**ACTR1B Actin related protein 1B, Macaca mulatta [A0A1D5Q1K4]**

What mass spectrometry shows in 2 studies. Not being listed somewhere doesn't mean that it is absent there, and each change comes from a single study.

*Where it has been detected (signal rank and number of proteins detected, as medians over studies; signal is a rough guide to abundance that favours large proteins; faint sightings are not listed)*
dorsolateral prefrontal cortex; no. 380 of 1100 (1 study)
femoral artery; no. 700 of 3500 (1 study)
adrenal gland; no. 1000 of 7100 (1 study)
fallopian tube; no. 1000 of 6400 (1 study)
ovary; no. 870 of 4400 (1 study)
carotid artery; no. 910 of 4500 (1 study)
primary visual cortex; no. 490 of 1200 (1 study)
superior temporal gyrus; no. 1200 of 6000 (1 study)
hippocampus; no. 1100 of 5800 (1 study)
duodenum; no. 1200 of 5900 (1 study)
aortic arch; no. 1100 of 4800 (1 study)
cecum; no. 1300 of 6500 (1 study)
pancreas; no. 1200 of 5300 (1 study)
entorhinal cortex; no. 650 of 1300 (1 study)
uterus; no. 1400 of 4800 (1 study)
skin of back; no. 1400 of 5300 (1 study)
frontal pole; no. 1600 of 6000 (1 study)
stomach; no. 1700 of 6600 (1 study)
thyroid gland; no. 1500 of 5000 (1 study)
lung; no. 1700 of 6200 (1 study)
thymus; no. 1800 of 6800 (1 study)
pituitary gland; no. 1900 of 7200 (1 study)
hypothalamus; no. 1800 of 6100 (1 study)
ileocecum; no. 1700 of 5300 (1 study)
supramarginal gyrus; no. 2000 of 6200 (1 study)
femoral vein; no. 1500 of 3300 (1 study)
kidney; no. 2100 of 5900 (1 study)
spleen; no. 2200 of 6400 (1 study)
skeletal muscle; no. 1300 of 2000 (1 study)
facial skin; no. 1700 of 3400 (1 study)
heart; no. 2000 of 3300 (1 study)
liver; no. 2800 of 4900 (1 study)